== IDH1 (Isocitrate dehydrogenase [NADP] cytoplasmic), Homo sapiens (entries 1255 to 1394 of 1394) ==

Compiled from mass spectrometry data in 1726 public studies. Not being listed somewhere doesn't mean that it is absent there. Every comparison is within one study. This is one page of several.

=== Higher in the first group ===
• human SH-SY5Y neuroblastoma cells; differentiation for 10 days vs undifferentiated, wild type: 3.3x (n=3)
• human SK-MEL-2 melanoma cells; CDS2 knockout vs control sgRNA: 1.7x (n=4)
• postoperative abdominal drain fluid from patients after pancreatic surgery; postoperative leakage vs no leakage, day 3 after surgery: 1.5x (n=14)
• laser-microdissected grey matter of temporal cortex from human post-mortem brain; semantic dementia vs non-demented controls: 2.2x (n=22)
• post-mortem middle temporal lobe grey matter from human donors; early-onset Alzheimer's disease vs age-matched cognitively unimpaired younger controls: 3.1x (n=11)
• post-mortem middle temporal lobe grey matter from human donors; late-onset Alzheimer's disease vs age-matched cognitively unimpaired older controls: 1.5x (n=31)
• human VCaP prostate cancer cells after 2 days in hormone-deprived medium; 1 nM R1881 for 28 h vs DMSO: 1.5x (n=3)

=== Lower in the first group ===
• human A375 melanoma cells; CR-1-31-B (10 nM, 36 h) vs DMSO: 1.6x (n=4)
• human AC16 cardiomyocyte cell line cells; shRPL3 with RPL3L expression vs parental RPL3-expressing cells, both with doxycycline for 8 days: 1.7x (n=3)
• extracellular vesicles isolated from human amniotic fluid; term vs second trimester gestation: 2.4x (n=6)
• ascending colon biopsies from pediatric patients; ulcerative colitis affected area vs control: 1.5x (n=30)
• primary B cells isolated from human peripheral blood and cultured; EBV infection (2 days) vs uninfected: 1.5x (n=3)
• primary B cells isolated from human peripheral blood and cultured; EBV infection (4 days) vs uninfected: 1.6x (n=3)
• primary B cells isolated from human peripheral blood and cultured; EBV infection (7 days) vs uninfected: 1.3x (n=3)
• human bone marrow reticulocytes vs human circulating reticulocytes isolated from peripheral blood; bone marrow (immature) reticulocytes vs circulating reticulocytes: 2.4x (n=4)
• human BT-549 breast cancer cells vs human MCF-10A breast epithelial cells; BT-549 triple-negative breast cancer cells vs non-tumorigenic MCF-10A cells: 1.9x (n=9)
• human Caki-1 clear cell renal carcinoma cells; ERRα shRNA knockdown vs control shRNA: 1.6x (n=3)
• chondrocytes freshly isolated from knee cartilage of people with osteoarthritis; high-grade (degraded) vs low-grade (intact) cartilage from the same patients: 1.3x (n=68)
• 10-week cortical organoids differentiated from human induced pluripotent stem cells vs human induced pluripotent stem cells (UCLiOO017-A-1 line); cortical organoids (BrainPhys medium) vs undifferentiated iPSCs: 1.8x (n=3)
• human neocortex-derived neuroepithelial stem cell cultures; 60 days of differentiation vs undifferentiated stem cells: 1.9x (n=3)
• human neocortex-derived neuroepithelial stem cell cultures; 120 days of differentiation vs undifferentiated stem cells: 2.1x (n=2)
• embryoid bodies differentiated from human hi12 iPSCs vs human hi12 induced pluripotent stem cells; embryoid bodies vs iPSCs: 1.6x (n=3)
• embryoid bodies differentiated from human H9 embryonic stem cells vs human H9 embryonic stem cells; embryoid body differentiation vs undifferentiated stem cells: 1.6x (n=3)
• embryoid bodies differentiated from human HS980 embryonic stem cells vs human HS980 embryonic stem cells; embryoid body differentiation vs undifferentiated stem cells: 1.6x (n=3)
• human HFF-1 foreskin fibroblasts; HCMV infection (72 h) vs mock, in wild-type cells: 1.6x (n=4)
• human iPSC-derived NGN2-induced glutamatergic neurons; differentiation time point 10 vs time point 1: 2.2x (n=2)
• H9 human embryonic stem cells differentiating into induced neurons by NGN2 induction; day 1 vs day 0 of neuronal differentiation: 1.4x (n=2)
• H9 human embryonic stem cells differentiating into induced neurons by NGN2 induction; day 2 vs day 0 of neuronal differentiation: 1.7x (n=2)
• H9 human embryonic stem cells differentiating into induced neurons by NGN2 induction; day 4 vs day 0 of neuronal differentiation: 2.3x (n=2)
• H9 human embryonic stem cells differentiating into induced neurons by NGN2 induction; day 6 vs day 0 of neuronal differentiation: 2.2x (n=2); this study has 3 more such comparisons
• human iPSC-derived NGN2-induced glial-free excitatory neurons (igNeurons) differentiated from iPSCs; day 40 neurons vs undifferentiated iPSCs: 1.6x (n=3)
• human iPSC-derived cardiomyocytes; day 60 vs day 5 of maturation, wild type: 2.2x (n=3)
• human iPSC-derived cardiomyocytes; day 60 vs day 5 of maturation, cTnC D65A mutant: 2.8x (n=3)
• human induced pluripotent stem cells differentiated into keratinocytes in culture; passage 0 vs day 17 of differentiation: 1.9x (n=5)
• human KOLF2.1J iPSCs differentiated into neurons in culture; day 3 of neuronal differentiation vs undifferentiated iPSCs: 1.6x (n=5)
• human NGN3-inducible iPSC-derived neurons (NGN3m line) differentiated in culture; day 5 vs day 0 of doxycycline-induced NGN3 differentiation: 1.8x (n=3)
• human Ff-I01 iPSCs differentiated into hepatocyte-like cells in 2D culture; day 11 of differentiation vs day 0 iPSCs: 1.3x (n=3)
• human K029A melanoma cells; chronic BRAF-inhibitor resistant vs parental, both DMSO-treated: 6.1x (n=3)
• human K562 cells; HSP90beta knockout vs empty vector: 1.5x (n=5)
• human K562 chronic myeloid leukemia cells and their imatinib-resistant derivative ImR; imatinib-resistant ImR vs parental K562, both drug-free: 2.1x (n=4)
• adjacent non-tumour kidney tissue from patients with chromophobe renal cell carcinoma; chromophobe renal cell carcinoma tumour vs adjacent healthy kidney tissue: 4.5x (n=10)
• liver tissue from patients with hepatocellular carcinoma; hepatocellular carcinoma tumor vs adjacent non-tumor tissue: 2x (n=124)
• formalin-fixed paraffin-embedded liver tissue from patients with hepatocellular carcinoma; lymphocyte-rich hepatocellular carcinoma vs adjacent normal tissue: 1.9x (n=13)
• immune cell-depleted cell pellets (tumor, hepatocyte and stromal cells) from liver tissue of patients with hepatocellular carcinoma; hepatocellular carcinoma tumor vs adjacent non-tumorous liver: 2x (n=29)
• RIPA-soluble protein fraction of human liver tissue; severe alcohol-related hepatitis vs healthy liver: 2.4x (n=11)
• RIPA-soluble protein fraction of human liver tissue; alcohol-related cirrhosis vs healthy liver: 1.6x (n=11)
• RIPA-insoluble protein fraction of human liver tissue; severe alcohol-related hepatitis vs healthy liver: 1.9x (n=11)
• early-stage non-small cell lung cancer tumours; large cell neuroendocrine carcinoma vs adenocarcinoma: 1.5x (n=10)
• human MDA-MB-231 breast cancer cells; Melbourne Medium vs conventional DMEM, both in 2D culture: 1.6x (n=4)
• human MDA-MB-231 breast cancer cells; actinomycin D (18 h) vs untreated: 1.6x (n=5)
• human MDA-MB-231 breast cancer cells; CX-5461 (18 h) vs untreated: 1.8x (n=5)
• human MDA-MB-231 breast cancer cells; BMH-21 (18 h) vs untreated: 1.5x (n=5)
• hSYN1::dTomato-positive cells FACS-sorted from telencephalic organoids grown from human H9 dual reporter stem cells; day 120 vs day 40 in hSYN1::dTomato+ neurons: 1.4x (n=3)
• culture supernatant of human N/TERT keratinocytes grown on fibronectin; HPV8-E7 wild type vs empty vector: quantified only in empty vector (n=6)
• laser-microdissected cells from formalin-fixed prostate tissue of a patient with signet ring cell carcinoma; signet ring carcinoma cells vs non-cancerous epithelial cells: 2.5x (n=3)
• human induced pluripotent stem cell-derived retinal pigment epithelium monolayers; 48 h after enzymatic dissociation vs undissociated monolayer: 1.4x (n=3)
• right ventricular myocardium of human hearts; HFrEF without right ventricular dysfunction vs non-failing donor hearts: 1.6x (n=10)
• right ventricular myocardium of human hearts; HFrEF with right ventricular dysfunction vs non-failing donor hearts: 1.5x (n=10)
• normal skin tissue adjacent to keloid scars from patients; keloid scar vs adjacent normal skin: 1.9x (n=6)
• full-thickness skin biopsies from leg wounds of healthy older adults; 2 days after wounding vs 1 day after wounding: 1.4x (n=14)
• formalin-fixed paraffin-embedded soft tissue sarcoma tumours from patients; leiomyosarcoma vs undifferentiated pleomorphic sarcoma: 3x (n=10)
• sonicate fluid from arthroplasty components removed at revision surgery from people; periprosthetic joint infection vs non-infectious arthroplasty failure: 1.6x (n=24)
• human pluripotent stem cells differentiating into cerebral organoids; 4 days vs 0 min of differentiation: 1.4x (n=4)
• human pluripotent stem cells differentiating into cerebral organoids; 8 days vs 0 min of differentiation: 1.5x (n=4)
• human SW620 colorectal adenocarcinoma cells vs human SW480 colorectal adenocarcinoma cells; SW620 vs SW480 cells: 1.3x (n=3)
• in vitro stimulated primary human T cells; chronic vs acute stimulation at day 6: 1.7x (n=3)
• culture supernatant of human THP-1 cells; TNF plus cycloheximide (24 h) vs before treatment: 1.6x (n=4)
• human TIG-3 diploid fibroblasts; c-Myc overexpression vs immortalized TS cells: 1.6x (n=4)
• human U251 glioblastoma cells under continuous temozolomide treatment; temozolomide for 21 days vs untreated: 1.7x (n=5)
• chromatin fraction of human U2OS cells; H2O2 (60 min) vs untreated: 1.9x (n=4)
• human UM-Chor1 chordoma cells expressing Cas9; TBXT-inhibiting DARPin D4 vs control DARPin E3_5, both with non-targeting sgRNA: 1.6x (n=3)

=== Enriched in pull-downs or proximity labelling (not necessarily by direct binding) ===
• human cerebrospinal fluid peptides in the flow-through of mixed-mode anion exchange glycopeptide enrichment; nanoparticle set B enrichment vs no nanoparticles: 4.3x (n=2)
• streptavidin pull-downs of probe-labeled proteins from HEK293 cell lysate; 10 µM P4:30 probe vs DMSO without probe: 2.3x (n=4, technical repeats)
• APEX2 proximity-labelling streptavidin pull-downs from human HEK293 Flp-In T-REx cells; APEX2-ULK1 vs APEX2 alone, both with non-targeting siRNA: 3.5x (n=3)
• APEX2 proximity-labelling streptavidin pull-downs from human HEK293 Flp-In T-REx cells; APEX2-ULK1 vs APEX2 alone, both with FIP200 siRNA: 2.8x (n=3)
• pull-downs of SFB-tagged proteins from human HEK293T cells; SFB-FAM134B pull-down vs SFB-empty pull-down, both with non-targeting siRNA: 2.1x (n=3)
• streptavidin pull-downs of biotinylated proteins from human HEK293 T-REx cells expressing miniTurboID-V5; PRICKLE2 miniTurboID vs miniTurboID alone: 2.9x (n=5)
• streptavidin pull-downs of biotinylated proteins from human HEK293 T-REx cells expressing miniTurboID-V5; PRICKLE3 miniTurboID vs miniTurboID alone: 4.2x (n=5)
• anti-p53 (DO1) RIME pull-downs from nuclei of human HepG2 cells; p53 pull-down vs IgG control, in starvation medium: quantified only in p53 starvation (n=3)
• lysates of interferon-treated, differentiated HBV-replicating HepG2H1.3 cells, pulled down with streptavidin beads; single-stranded DNA oligomer 035 pull-down vs beads only: 3.7x (n=4)
• RNA-binding protein pull-downs from human Jurkat T cells co-incubated with EVs from RBE cells; EV RNA-tagged pull-down vs control, 1 h co-incubation: 4.3x (n=3)
• RNA-binding protein pull-downs from human Jurkat T cells co-incubated with EVs from RBE cells; EV RNA-tagged pull-down vs control, 3 h co-incubation: 3.6x (n=3)
• human L3.6pl pancreatic cancer cells; 3D spheroids (tumor-initiating cell enriched) vs 2D culture: 1.6x (n=2)
• primary human M2 macrophages differentiated from monocytes with M-CSF, probe pull-downs; pac-17-HDHA probe with UV vs without UV: 2.1x (n=3)
• streptavidin pull-downs from patient-derived glioblastoma culture U3047MG; endocytosed biotinylated capture vs control capture, hypoxia: 7.9x (n=3)
• biotin-neutravidin enrichments of photo-crosslinked, clicked proteins from human SJSA-1 osteosarcoma cells; probe PP-2 vs parent compound without probe: quantified only in probe (n=4)
• APEX2 proximity-labelling streptavidin pull-downs from human U2OS Flp-In T-REx cells expressing mitochondria-anchored FRB-FIS1; APEX2-ULK1 wild type vs APEX2 alone, both tethered to mitochondria: 3.6x (n=3)

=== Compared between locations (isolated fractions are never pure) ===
• Homo sapiens; primary adipocytes vs stromal vascular fraction: 8.9x higher (n=7)
• Homo sapiens ascites; EV-rich SEC fraction vs bulk protein SEC fraction: 8.3x higher (n=12)
• extracellular vesicles isolated by density gradient from postmortem brain tissue of individuals with Alzheimer's disease; density fraction 4 (endo-lysosomal-enriched EVs) vs fraction 1 (plasma membrane-enriched EVs): 2.6x lower (n=8)
• extracellular vesicles isolated by density gradient from postmortem brain tissue of individuals with Alzheimer's disease; density fraction 7 (mitochondria-enriched EVs) vs fraction 4 (endo-lysosomal-enriched EVs): 1.8x lower (n=8)
• extracellular vesicles isolated by density gradient from postmortem brain tissue of individuals with Alzheimer's disease; density fraction 8 vs fraction 1: 4.4x lower (n=5)
• Homo sapiens CD4+ T cells; nucleus vs cytosol, resting cells: 4.5x lower (n=3)
• Homo sapiens CD4+ T cells; membrane/organelle fraction vs cytosol, resting cells: 3.1x lower (n=3)
• cortical brain tissue of healthy adult humans; isolated cerebral vessels vs bulk cortical tissue: 5.7x lower (n=4)
• FACS-sorted cells from human cerebral organoids carrying a DCX-YFP reporter; DCX-YFP positive vs negative cells, time point 2: 2.2x higher (n=3)
• Homo sapiens cultured cells; nucleus vs cytoplasm in mock-infected cells: 20x lower (n=4)
• conditioned medium of human DiFi colorectal cancer cells; supermeres vs extracellular vesicle pellet, 2D culture: 2.7x higher (n=3)
• conditioned medium of human DiFi colorectal cancer cells grown in a 3D hollow-fiber bioreactor; heavy EVs vs small EVs: 10x lower (n=4)
• conditioned medium of human DiFi colorectal cancer cells grown in a 3D hollow-fiber bioreactor; non-vesicular fraction vs small EVs: 5.4x lower (n=4)
• laser-microdissected epithelial cells from human fallopian tube lesions and high-grade serous carcinoma; FOXJ1-positive vs FOXJ1-negative epithelium: 2x lower (n=25)
• Homo sapiens; fibroblasts vs embryonic stem cells: 9.1x lower (n=3)
• Homo sapiens; fibroblasts vs iPSCs: 2.3x lower (n=3)
• Homo sapiens; foreskin fibroblasts vs H9 embryonic stem cells: 2.4x lower (n=3)
• Homo sapiens; foreskin fibroblasts vs HS980 embryonic stem cells: 2.6x lower (n=3)
• Homo sapiens foreskin fibroblasts; nuclear vs cytoplasmic fraction, mock-infected: 11x lower (n=3)
• Homo sapiens; tumor cell regions vs cancer-associated fibroblast regions: 2.3x higher (n=3)
• Homo sapiens HEK293F cells; nuclear fraction vs cytoplasmic fraction: 11x lower (n=4)
• Homo sapiens; hepatic stellate cells vs hepatocytes: 15x lower (n=3)
• Homo sapiens; HepG2 cells vs PH5CH hepatocytes: 8.7x higher (n=3)
• Homo sapiens; HT-29 cells vs iPSCs: 3x lower (n=3)
• Homo sapiens; Huh-7 Lunet hepatoma cells vs HEK293 cells: 8.4x higher (n=4)
• Homo sapiens; HUVECs vs iPSCs: 1.6x lower (n=3)
• Homo sapiens; hiPS cells vs HEK293 cells, both carrying inducible KRAB-dCas9: 17x higher (n=3)
• Homo sapiens iPSC-derived cortical neurons; neurites vs somata, wild-type ZNF804A: 1.5x higher (n=5)
• sorted cells of the IDH1-mutant astrocytoma-derived line LGG275 after growth factor withdrawal; CD44-negative GLAST-negative oligodendrocyte-like cells vs CD44-positive GLAST-positive astrocyte-like cells: 1.6x lower (n=3)
• Homo sapiens; liver sinusoidal endothelial cells vs hepatocytes: 11x lower (n=3)
• Homo sapiens; MCF-7 vs HEK293 cells: 5.5x higher (n=3)
• Homo sapiens; monocytes vs CD8+ T cells: 9.6x higher (n=4)
• human neural stem cells; nucleus vs whole cell input: 3.9x lower (n=4)
• human neural stem cells; nucleus vs cytosol: 4.8x lower (n=4)
• Homo sapiens; hSYN1::dTomato+ neurons vs SOX2::EGFP+ progenitors at day 60: 1.3x higher (n=3)
• Homo sapiens; islets vs exocrine tissue, non-pregnant: 1.8x lower (n=6)
• Homo sapiens; PC3 vs 22RV1 cells, both vehicle controls in full medium: 4.3x lower (n=2)
• Homo sapiens; RKO cells vs iPSCs: 6.4x lower (n=3)
• Homo sapiens; SCC-25 cells vs HSC-6 cells: 3.5x lower (n=3)
• human SW480 colorectal cancer cells; small extracellular vesicles vs cell lysate: 4.4x higher (n=3)
• human SW480 colorectal cancer cells; large extracellular vesicles vs cell lysate: 7.1x higher (n=3)
• human SW480 colorectal cancer cells; small membrane-bound remnants vs cell lysate: 4.4x higher (n=3)
• human SW620 colorectal cancer cells; small extracellular vesicles vs cell lysate: 3.4x higher (n=3)
• human SW620 colorectal cancer cells; large extracellular vesicles vs cell lysate: 4.6x higher (n=3)
• human SW620 colorectal cancer cells; small membrane-bound remnants vs cell lysate: 3x higher (n=3)
• Homo sapiens trophectoderm stem cells; extracellular vesicles vs whole cell lysate: 1.9x higher (n=6)
• Homo sapiens; whole adipose tissue vs stromal vascular fraction: 4.4x higher (n=7)
• laser-microdissected formalin-fixed post-mortem human brain tissue; white matter vs cortex in control brain: 1.9x higher (n=3)

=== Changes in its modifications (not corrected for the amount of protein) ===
• K233 acetylation (O75874): human HAP1 cells; HDAC2 knockout with catalytically inactive HDAC2 vs wild type: 1.7x lower (n=3)
• K233 acetylation (O75874): human HAP1 cells; HDAC3 knockout with catalytically inactive HDAC3 vs wild type: 1.6x lower (n=3)
• K236 acetylation (O75874): human HAP1 cells; MS-275 (3 µM, 24 h) vs untreated: 1.4x higher (n=3)
• K345 acetylation (O75874): human HAP1 cells; HDAC3 knockout with catalytically inactive HDAC3 vs wild type: 1.5x lower (n=3)
• K408 acetylation (O75874): human HAP1 cells; HDAC3 knockout with catalytically inactive HDAC3 vs wild type: 1.5x lower (n=3)